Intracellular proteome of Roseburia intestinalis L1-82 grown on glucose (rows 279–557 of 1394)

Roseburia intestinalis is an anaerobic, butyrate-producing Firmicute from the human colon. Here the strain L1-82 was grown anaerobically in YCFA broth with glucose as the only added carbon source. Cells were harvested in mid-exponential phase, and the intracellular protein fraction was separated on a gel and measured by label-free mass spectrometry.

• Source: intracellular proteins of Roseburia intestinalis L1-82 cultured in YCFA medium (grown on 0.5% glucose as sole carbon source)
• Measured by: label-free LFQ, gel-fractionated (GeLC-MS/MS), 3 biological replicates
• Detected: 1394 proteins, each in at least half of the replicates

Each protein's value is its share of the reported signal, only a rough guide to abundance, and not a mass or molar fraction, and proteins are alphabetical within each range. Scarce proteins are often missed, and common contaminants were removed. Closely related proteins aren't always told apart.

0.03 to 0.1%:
agaSK_3 (Alpha-galactosidase) [C7G9C3]; argB (Acetylglutamate kinase) [C7GEI0]; brpA (Biofilm regulatory protein A) [C7G5V5]; carA (Carbamoyl phosphate synthase small chain) [C7G588]; cdaR_3 (Carbohydrate diacid regulator) [C7GGC2]; cmk_3 (Cytidylate kinase) [C7GEB5]; coaBC (Coenzyme A biosynthesis bifunctional protein CoaBC) [C7G6R9]; cysK (cysteine synthase) [C7GAZ8]; dnaJ (Chaperone protein DnaJ) [C7GAI3]; fliF (Flagellar M-ring protein FliF) [C7GBW3]; fliG (Flagellar motor switch protein FliG) [C7GBW2]; fliM (Flagellar motor switch protein FliM) [C7GBU8]; glmS (Glutamine--fructose-6-phosphate aminotransferase [isomerizing]) [C7G6I4]; ilvN (Acetolactate synthase small subunit) [C7GFH2]; kdgK_2 (2-dehydro-3-deoxygluconokinase) [C7G722]; lacZ_3 (Beta-galactosidase) [C7G6Z5]; malQ (4-alpha-glucanotransferase) [C7G843]; pctC (Methyl-accepting chemotaxis protein PctC) [C7GAK4]; prs (ribose-phosphate diphosphokinase) [C7G8B8]; pyrD (Dihydroorotate dehydrogenase) [C7G705]; rfbD (dTDP-4-dehydrorhamnose reductase) [C7G9K2]; RIL182_00797 (Glycosyltransferase, group 2 family) [C7G9E3].
RIL182_01100 (Beta-1,4-mannooligosaccharide phosphorylase) [C7G6G1]; RIL182_01124 (RNA methyltransferase, TrmH family) [C7G6D1]; RIL182_01488 (Isopentenyl-diphosphate delta-isomerase) [C7GF06]; RIL182_02955 (Ferredoxin--NADP reductase) [C7GAA6]; RIL182_03499 (AIM24 family protein) [C7G896]; RIL182_03845 (Fibronectin type III domain protein) [C7GEP6]; RIL182_04007 (ABC transporter, solute-binding protein) [C7G9B6]; rlmK (Ribosomal RNA large subunit methyltransferase K) [C7GD09]; rlmL_2 (Ribosomal RNA large subunit methyltransferase L) [C7G6R5]; ROSINTL182_05287 (Transcriptional regulator, DeoR family) [C7G5X8]; ROSINTL182_05922 (TIGR00255 family protein) [C7G7P8]; ROSINTL182_06049 (CobW/P47K family protein) [C7G825]; ROSINTL182_06062 (Purine nucleoside phosphorylase) [C7G838]; ROSINTL182_06421 (HAMP domain protein) [C7G944]; ROSINTL182_06672 (Glycosyl hydrolase family 38 N-terminal domain protein) [C7G9U2]; ROSINTL182_07834 (Basic membrane protein) [C7GD32]; ROSINTL182_08884 (Uncharacterized protein) [C7GG24]; ROSINTL182_09548 (CTP synthase (glutamine hydrolyzing)) [C7GHX7]; rplN (Large ribosomal subunit protein uL14) [C7GCZ5]; thiC (Phosphomethylpyrimidine synthase) [C7GEZ0]; trkA (Trk system potassium uptake protein TrkA) [C7GD07]; ydcP_2 (Peptidase, U32 family) [C7GD37].
yfiN_2 (Diguanylate cyclase (GGDEF) domain protein) [C7GA53]; ypwA (Metal-dependent carboxypeptidase) [C7G902].

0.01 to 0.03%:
ade (Adenine deaminase) [C7G6H7]; adhE (Alcohol dehydrogenase, iron-dependent) [C7GES6]; agaA_1 (Alpha-galactosidase) [C7G6W6]; aguB (N-carbamoyl-D-amino acid hydrolase) [C7GAK0]; alaS (Alanine--tRNA ligase) [C7G834]; araQ_16 (ABC transporter, permease protein) [C7G9B8]; argH (Argininosuccinate lyase) [C7GFF3]; aroC (Chorismate synthase) [C7GAE4]; asnB (asparagine synthase (glutamine-hydrolyzing)) [C7G790]; atpA_2 (V-type ATP synthase alpha chain) [C7G6L3]; atpB (V-type ATP synthase beta chain) [C7G6L2]; cbgA (Beta-galactosidase) [C7GE32]; cdaR_2 (CdaA regulatory protein CdaR) [C7G9K5].
cheV (Stage 0 sporulation protein A homolog) [C7G6V9]; cheW_2 (CheW-like protein) [C7GBT3]; chuR (Anaerobic sulfatase-maturating enzyme) [C7G8U6]; clpX (ATP-dependent Clp protease ATP-binding subunit ClpX) [C7GE00]; cmk_5 (Cytidylate kinase) [C7G7C3]; cmk_7 (Cytidylate kinase) [C7G862]; cobD_2 (Aminotransferase) [C7GCU0]; codY (Global transcriptional regulator CodY) [C7GBW9]; csbB (Glycosyltransferase CsbB) [C7G7A9]; csm3 (CRISPR system Cms endoribonuclease Csm3) [C7G6C5]; csn1 (CRISPR-associated endonuclease Cas9) [C7G697]; cspA_1 (Cold shock protein CspA) [C7GDT1]; csxA (Beta-mannosidase B) [C7G8A0].
cutS (2Fe-2S iron-sulfur cluster-binding domain protein) [C7GE77]; dacA (Diadenylate cyclase) [C7G9K6]; dap4 (Dipeptidyl aminopeptidase 4) [C7GD58]; dapB (4-hydroxy-tetrahydrodipicolinate reductase) [C7GAJ2]; eda (2-dehydro-3-deoxy-phosphogluconate aldolase) [C7G665]; egsA (3-dehydroquinate synthase) [C7G604]; era (GTPase Era) [C7GAH2]; estB_1 (Beta-lactamase) [C7GF27]; fabZ (3-hydroxyacyl-[acyl-carrier-protein] dehydratase) [C7G5K8]; fliD (Filament cap protein) [C7GBH6]; fliL (Flagellar protein FliL) [C7GBU9]; folD (Bifunctional protein FolD) [C7G6F4]; fsa (Probable transaldolase) [C7GDM0].
galT (Galactose-1-phosphate uridylyltransferase) [C7GE28]; gatA (Glutamyl-tRNA(Gln) amidotransferase subunit A) [C7GFQ1]; gdpP_2 (Cyclic-di-AMP phosphodiesterase) [C7G9C7]; gidA (tRNA uridine 5-carboxymethylaminomethyl modification enzyme MnmG) [C7GCL3]; glmM (Phosphoglucosamine mutase) [C7G9K4]; glyA (Serine hydroxymethyltransferase) [C7G8U3]; greA (Transcription elongation factor GreA) [C7G5P5]; grpE (Protein GrpE) [C7GAI1]; hisE (Histidine biosynthesis bifunctional protein HisIE) [C7G7S0]; hisG (ATP phosphoribosyltransferase) [C7G7R7]; hisZ (ATP phosphoribosyltransferase regulatory subunit) [C7G7R6]; hydE (Iron-only hydrogenase maturation rSAM protein HydE) [C7GER5]; infB (Translation initiation factor IF-2) [C7GDK7].
ispE (4-diphosphocytidyl-2-C-methyl-D-erythritol kinase) [C7G764]; kduI (4-deoxy-L-threo-5-hexosulose-uronate ketol-isomerase) [C7G7K5]; khpA (RNA-binding protein KhpA) [C7GEV5]; ktrA (Ktr system potassium uptake protein A) [C7G7C0]; ldh (L-lactate dehydrogenase) [C7G5K2]; ligA (DNA ligase) [C7GCC2]; manA (Phosphohexomutase) [C7G6F6]; mcp2 (Methyl-accepting chemotaxis protein 2) [C7G9T3]; mcp4_8 (Cache domain protein) [C7GBL7]; metH (Methionine synthase) [C7G6V2]; metK (S-adenosylmethionine synthase) [C7G8D8]; mglB_3 (D-galactose-binding periplasmic protein) [C7GAK5]; mglC (Branched-chain amino acid ABC transporter, permease protein) [C7G6J2].
mgl_3 (L-methionine gamma-lyase) [C7G865]; minD (Septum site-determining protein MinD) [C7GCF5]; mreB (Cell shape-determining protein MreB) [C7G9L8]; msbA_3 (ABC transporter, ATP-binding protein) [C7G794]; mshA (D-inositol 3-phosphate glycosyltransferase) [C7G9I8]; murE (UDP-N-acetylmuramoyl-L-alanyl-D-glutamate--2,6-diaminopimelate ligase) [C7GD70]; nadE (Glutamine-dependent NAD(+) synthetase) [C7G676]; nagE (PTS system, N-acetylglucosamine-specific IIBC component) [C7GD78]; nnrD (Bifunctional NAD(P)H-hydrate repair enzyme) [C7GH77]; nrdD (Anaerobic ribonucleoside-triphosphate reductase) [C7GFP4]; pap (Polyphosphate:AMP phosphotransferase) [C7G6K9]; patA_5 (Aminotransferase) [C7G8J9]; pepD (Xaa-His dipeptidase) [C7G7R0].
pfkA (ATP-dependent 6-phosphofructokinase) [C7G6D2]; pfp (Pyrophosphate--fructose 6-phosphate 1-phosphotransferase) [C7G8T7]; phoR_3 (histidine kinase) [C7G8Z3]; plsC_2 (1-acyl-sn-glycerol-3-phosphate acyltransferase) [C7G8P8]; polA (DNA polymerase I) [C7GEY2]; prkC_1 (non-specific serine/threonine protein kinase) [C7GGW3]; pseC (UDP-4-amino-4-deoxy-L-arabinose--oxoglutarate aminotransferase) [C7G6U4]; pyrC (Dihydroorotase) [C7G707]; recA (Protein RecA) [C7GC99]; RIL182_00118 (Fibronectin type III domain protein) [C7GAP3]; RIL182_00239 (ABC transporter, solute-binding protein) [C7G9U7]; RIL182_00355 (Response regulator) [C7GFW2]; RIL182_00566 (Uncharacterized protein) [C7GG33].
RIL182_00622 (TFIIB-type zinc ribbon-containing protein) [C7G596]; RIL182_00768 (Bacterial pre-peptidase domain protein) [C7G9H9]; RIL182_00783 (Transposase IS4-like domain-containing protein) [C7G9G1]; RIL182_00800 (Glycosyltransferase RgtA/B/C/D-like domain-containing protein) [C7G9E0]; RIL182_00876 (Uncharacterized protein) [C7GDU8]; RIL182_00955 (ErfK/YbiS/YcfS/YnhG) [C7G671]; RIL182_01084 (Transcriptional regulator, PadR family) [C7G6H6]; RIL182_01085 (DUF1700 domain-containing protein) [C7G6H5]; RIL182_01086 (DUF4097 domain-containing protein) [C7G6H4]; RIL182_01119 (Glycosyl hydrolase, family 31) [C7G6D6]; RIL182_01206 (DUF4366 domain-containing protein) [C7GE20]; RIL182_01237 (ABC transporter ATP-binding protein) [C7GDT9]; RIL182_01375 (ABC transporter ATP-binding protein) [C7GFP7].
RIL182_01409 (Putative neutral zinc metallopeptidase) [C7GGK9]; RIL182_01612 (Dihydroorotate dehydrogenase B (NAD(+)), electron transfer subunit) [C7G818]; RIL182_01659 (Metallo-beta-lactamase domain protein) [C7G7W6]; RIL182_01854 (DAK2 domain fusion protein YloV) [C7G7M6]; RIL182_01880 (ATPase) [C7G7Q7]; RIL182_01950 (Ferredoxin--NADP reductase) [C7GE89]; RIL182_01956 (PhoH-like protein) [C7GE83]; RIL182_01963 (FAD binding domain in molybdopterin dehydrogenase) [C7GE76]; RIL182_02173 (Uncharacterized protein) [C7GBS7]; RIL182_02337 (DUF1490 domain-containing protein) [C7GCS8]; RIL182_02687 (Uncharacterized protein) [C7GD76]; RIL182_02796 (DUF975 family protein) [C7GEG3]; RIL182_02824 (DUF2225 domain-containing protein) [C7GGI5].
RIL182_02846 (AIM24 family protein) [C7GHD0]; RIL182_02949 (UPF0145 protein RIL182_02949) [C7GAB3]; RIL182_02965 (Beta-lactamase) [C7GA96]; RIL182_03037 (Aminodeoxychorismate lyase) [C7GD39]; RIL182_03100 (RNA methyltransferase, TrmH family, group 3) [C7GEZ2]; RIL182_03185 (Polysaccharide deacetylase) [C7G735]; RIL182_03243 (Uncharacterized protein) [C7G7A0]; RIL182_03351 (Oleate hydratase) [C7G8R7]; RIL182_03353 (non-reducing end alpha-L-arabinofuranosidase) [C7G8R5]; RIL182_03426 (SseB protein N-terminal domain-containing protein) [C7G8I3]; RIL182_03463 (3'3'-cGAMP-specific phosphodiesterase 2) [C7G8D7]; RIL182_03542 (GNAT family acetyltransferase) [C7GCW3]; RIL182_03630 (Glycoside-hydrolase family GH114 TIM-barrel domain-containing protein) [C7GD26].
RIL182_03788 (beta-glucosidase) [C7GBP2]; RIL182_04046 (PSP1 C-terminal domain protein) [C7G974]; rlmL_1 (Ribosomal RNA large subunit methyltransferase K/L) [C7GGN2]; rluF (Pseudouridine synthase) [C7GCC1]; ROSINTL182_05212 (Radical SAM domain protein) [C7G5Q4]; ROSINTL182_05260 (Aconitase domain protein) [C7G5V1]; ROSINTL182_05431 (Putative CRISPR-associated protein, Csm6 family) [C7G6B8]; ROSINTL182_05470 (Glycosyl hydrolase, family 1) [C7G6F7]; ROSINTL182_05475 (4-O-beta-D-mannosyl-D-glucose phosphorylase) [C7G6G2]; ROSINTL182_05492 (Hydrolase, alpha/beta domain protein) [C7G6H9]; ROSINTL182_05547 (Efflux transporter, RND family, MFP subunit) [C7G6N3]; ROSINTL182_05713 (ABC transporter, ATP-binding protein) [C7G746]; ROSINTL182_05796 (Receptor family ligand-binding protein) [C7G7C9].
ROSINTL182_05887 (Transcriptional regulator, AraC family) [C7G7L3]; ROSINTL182_06047 (Putative TIGR03943 family protein) [C7G823]; ROSINTL182_06048 (CobW/P47K C-terminal domain protein) [C7G824]; ROSINTL182_06076 (Beta-eliminating lyase) [C7G852]; ROSINTL182_06136 (Glycosyl hydrolase, family 31) [C7G8B2]; ROSINTL182_06203 (HAMP domain-containing protein) [C7G8H7]; ROSINTL182_06204 (Methyl-accepting chemotaxis protein signaling domain protein) [C7G8H8]; ROSINTL182_06227 (ABC transporter, ATP-binding protein) [C7G8K1]; ROSINTL182_06229 (Energy-coupling factor transporter ATP-binding protein EcfA2) [C7G8K3]; ROSINTL182_06259 (non-reducing end alpha-L-arabinofuranosidase) [C7G8N3]; ROSINTL182_06316 (Alcohol acetyltransferase) [C7G8U0]; ROSINTL182_06351 (Putative permease) [C7G8X5]; ROSINTL182_06438 (Uncharacterized protein) [C7G961].
ROSINTL182_06521 (Glycosyltransferase, group 2 family protein) [C7G9E2]; ROSINTL182_06525 (Glycosyltransferase, group 2 family protein) [C7G9E6]; ROSINTL182_06566 (Glycosyltransferase, group 1 family protein) [C7G9I7]; ROSINTL182_06603 (UvrABC system protein A) [C7G9M4]; ROSINTL182_06614 (Aspartokinase) [C7G9N5]; ROSINTL182_06655 (TIGR02680 family protein) [C7G9S6]; ROSINTL182_06679 (beta-N-acetylhexosaminidase) [C7G9U9]; ROSINTL182_06685 (Glucokinase) [C7G9V5]; ROSINTL182_06737 (Proline--tRNA ligase) [C7GA07]; ROSINTL182_06794 (Beta-galactosidase trimerisation domain-containing protein) [C7GA64]; ROSINTL182_06807 (Uncharacterized protein) [C7GA77]; ROSINTL182_06831 (Putative ATP-dependent nuclease subunit B) [C7GAA1]; ROSINTL182_06890 (Dihydroxy-acid/6-phosphogluconate dehydratase C-terminal domain-containing protein) [C7GAG0].
ROSINTL182_06956 (ATP-dependent RNA helicase CshA) [C7GAM6]; ROSINTL182_07375 (Putative flagellar biosynthesis protein FlhA) [C7GBU0]; ROSINTL182_07549 (ABC transmembrane type-1 domain-containing protein) [C7GCB4]; ROSINTL182_07658 (DUF4446 domain-containing protein) [C7GCM0]; ROSINTL182_07781 (KOW domain-containing protein) [C7GCY1]; ROSINTL182_07855 (ABC transporter, ATP-binding protein) [C7GD54]; ROSINTL182_07987 (Sodium ion-translocating decarboxylase, beta subunit) [C7GDI6]; ROSINTL182_08070 (RNB-like protein) [C7GDR8]; ROSINTL182_08071 (Ribonuclease B OB domain protein) [C7GDR9]; ROSINTL182_08088 (Methyl-accepting chemotaxis protein signaling domain protein) [C7GDT6]; ROSINTL182_08139 (ABC transporter, solute-binding protein) [C7GDY7]; ROSINTL182_08144 (Glycosyl hydrolase 94 catalytic domain-containing protein) [C7GDZ2]; ROSINTL182_08148 (Carbamate kinase) [C7GDZ6].
ROSINTL182_08251 (Penicillin-binding protein, transpeptidase domain protein) [C7GE99]; ROSINTL182_08274 (Acyltransferase) [C7GEC2]; ROSINTL182_08424 (Hsp90 protein) [C7GES2]; ROSINTL182_08501 (Fibronectin type III domain protein) [C7GEZ8]; ROSINTL182_08507 (DUF4194 domain-containing protein) [C7GF04]; ROSINTL182_08508 (RecF/RecN/SMC N-terminal domain protein) [C7GF05]; ROSINTL182_08550 (Uncharacterized protein) [C7GF47]; ROSINTL182_08662 (DUF234 domain-containing protein) [C7GFF5]; ROSINTL182_08665 (Bacterial transferase hexapeptide repeat protein) [C7GFF8]; ROSINTL182_08667 (Methyl-accepting chemotaxis protein signaling domain protein) [C7GFG0]; ROSINTL182_08801 (cysteine desulfurase) [C7GFU4]; ROSINTL182_08813 (GerMN domain-containing protein) [C7GFV6]; ROSINTL182_08845 (Uncharacterized protein) [C7GFY8].
ROSINTL182_08963 (Elongation factor G domain protein) [C7GG87]; ROSINTL182_08981 (Class II glutamine amidotransferase) [C7GGB3]; ROSINTL182_09001 (ABC transporter permease) [C7GGD3]; ROSINTL182_09049 (Solute-binding protein family 5 domain-containing protein) [C7GGI1]; ROSINTL182_09306 (HMGL-like protein) [C7GH85]; ROSINTL182_09353 (Uncharacterized protein) [C7GHD2]; rpfG_8 (Cyclic di-GMP phosphodiesterase response regulator RpfG) [C7GCM1]; rplD (Large ribosomal subunit protein uL4) [C7GD04]; rplF (Large ribosomal subunit protein uL6) [C7GCY9]; rplJ (Large ribosomal subunit protein uL10) [C7G6S3]; rplQ (Large ribosomal subunit protein bL17) [C7GCX2]; rplS (Large ribosomal subunit protein bL19) [C7GEV1]; rpmC (Large ribosomal subunit protein uL29) [C7GCZ7].
rpoD (RNA polymerase sigma factor SigA) [C7GGM6]; rpsL (Small ribosomal subunit protein uS12) [C7GG90]; rpsN (Small ribosomal subunit protein uS14) [C7GCZ2]; rpsT (Small ribosomal subunit protein bS20) [C7GEH0]; secY (Protein translocase subunit SecY) [C7GCY4]; smc (Chromosome partition protein Smc) [C7GEW2]; speE (Polyamine aminopropyltransferase) [C7GAJ6]; spoVG_5 (Putative septation protein SpoVG) [C7G8C5]; sufB (FeS cluster assembly protein SufB) [C7GG35]; tagG_3 (Transport permease protein) [C7G9E5]; tarI (Putative 2-C-methyl-D-erythritol 4-phosphate cytidylyltransferase) [C7G9G5]; tgt (Queuine tRNA-ribosyltransferase) [C7GAE7]; trpS (Tryptophan--tRNA ligase) [C7GGG5].
typA (Large ribosomal subunit assembly factor BipA) [C7GAI9]; tyrS (Tyrosine--tRNA ligase) [C7GAW9]; upp (Uracil phosphoribosyltransferase) [C7G5G8]; uvrA (UvrABC system protein A) [C7G9M3]; vanW_1 (G5 domain protein) [C7G8J6]; vioA (DegT/DnrJ/EryC1/StrS aminotransferase family protein) [C7GBG1]; wcaJ (UDP-glucose:undecaprenyl-phosphate glucose-1-phosphate transferase) [C7G774]; yceD_2 (Bacterial stress protein) [C7G892]; yfkN_1 (5'-nucleotidase, C-terminal domain protein) [C7G5V8]; ytrB_2 (ABC transporter ATP-binding protein YtrB) [C7GGD4]; ywaC_4 (GTP pyrophosphokinase YwaC) [C7GDT4].

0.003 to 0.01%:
larC (Pyridinium-3,5-bisthiocarboxylic acid mononucleotide nickel insertion protein) [C7G7I0].